**At1g15470 (Transducin/WD40 repeat-like superfamily protein) in Arabidopsis thaliana**

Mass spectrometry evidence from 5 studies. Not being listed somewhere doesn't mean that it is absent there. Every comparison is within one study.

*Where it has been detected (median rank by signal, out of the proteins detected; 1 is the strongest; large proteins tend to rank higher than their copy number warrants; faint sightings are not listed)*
seedling | no. 3100 of 6100 (3 studies, 2300 to 4300)
whole plant | no. 7100 of 10000 (1 study)

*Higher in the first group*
Arabidopsis thaliana plants; nitrogen starvation vs control with nitrogen, in atg8 nine-gene mutant: 1.9× (n=4)

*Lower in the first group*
Arabidopsis thaliana Col-0 plants; carbon starvation vs control with carbon: quantified only in control (n=4)
Arabidopsis thaliana plants; carbon starvation vs control with carbon, in atg7 knockout: quantified only in atg7 control (n=4)